# STE6, Alpha-factor-transporting ATPase in Saccharomyces cerevisiae

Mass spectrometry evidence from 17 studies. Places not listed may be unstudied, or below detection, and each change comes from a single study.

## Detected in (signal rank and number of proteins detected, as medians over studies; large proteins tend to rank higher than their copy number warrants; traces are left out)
cultured cells; rank 2000 of 4200 (8 studies, middle half 1700 to 2200)

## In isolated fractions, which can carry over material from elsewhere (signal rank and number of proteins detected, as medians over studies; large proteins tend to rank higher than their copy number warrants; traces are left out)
cultured cells, carbonate-washed membranes; rank 420 of 2900 (1 study)
cultured cells, ER membranes, Rtn1 immunoisolation; rank 360 of 1600 (1 study)
cultured cells, ER membranes, Elo3 immunoisolation; rank 500 of 2100 (1 study)
cultured cells, insoluble fraction; rank 770 of 3300 (1 study)
cultured cells, crude membranes; rank 980 of 3500 (1 study)

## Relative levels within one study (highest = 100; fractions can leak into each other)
fractions of cultured cells: ER membranes, Rtn1 immunoisolation 100, carbonate-washed membranes 49, crude membranes 22, whole 7
fractions of cultured cells: 24,000 g pellet 100, 12,000 g pellet 97, 6,000 g pellet 59, 1,000 g pellet 47, down to 78,000 g pellet 18

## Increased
Saccharomyces cerevisiae chemostat cultures at dilution rate 0.2 per hour; nitrogen limitation (C/N 30) vs carbon limitation: 1.4-fold (n=2)
Saccharomyces cerevisiae cells; 30 min recovery vs YPE growth, wild type: 2.9-fold (n=3)
Saccharomyces cerevisiae cells; 2 h recovery vs YPE growth, wild type: 3.3-fold (n=3)
whole-cell homogenate of Saccharomyces cerevisiae (strain SSY122) cells grown in SCD medium; 8 mM DTT (2 h) vs untreated: 2.8-fold (n=3)

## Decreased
wild-type Saccharomyces cerevisiae cells grown in SCD medium; tunicamycin (4 h) vs untreated: quantified only in WT untreated (n=4)
wild-type Saccharomyces cerevisiae cells grown in SCD medium; tunicamycin (4 h) vs untreated, in rpn4 deletion cells: quantified only in rpn4 untreated (n=4)
Saccharomyces cerevisiae BY4741 cells; 2 h glycerol at 37°C vs glucose, wild type: 18-fold (n=4)
whole-cell homogenate of Saccharomyces cerevisiae (strain SSY122) cells grown in SCD medium; 2 ug/ml tunicamycin (3 h) vs untreated: quantified only in untreated (n=3)
haploid Saccharomyces cerevisiae cells grown in SCD medium; glucose starvation in SC medium for 1 h vs exponential growth in glucose medium: 1.9-fold (n=4)
haploid Saccharomyces cerevisiae cells grown in SCD medium; glucose starvation in SC medium for 20 h vs exponential growth in glucose medium: 2.4-fold (n=4)
haploid Saccharomyces cerevisiae cells grown in SCD medium; prior heat shock vs no heat shock, 20 h glucose starvation with antimycin A: 2-fold (n=4)

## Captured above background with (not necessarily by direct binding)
GFP-trap pull-downs from Saccharomyces cerevisiae W303 cells; Mcm4-GFP pull-down vs untagged control, both untreated: 2.7-fold (n=4)
pull-downs from Saccharomyces cerevisiae cell lysates; microcystin-LR beads (exponentially growing cells) vs empty beads: 2.5-fold (n=3)

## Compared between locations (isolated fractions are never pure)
Saccharomyces cerevisiae cells expressing Elo3 bait grown in SCD complete medium; Elo3-isolated ER membranes vs whole cell lysate: 9.9-fold higher (n=3)
Saccharomyces cerevisiae cells expressing Rtn1 bait grown in SCD complete medium; Rtn1-isolated ER membranes vs whole cell lysate: 11-fold higher (n=3)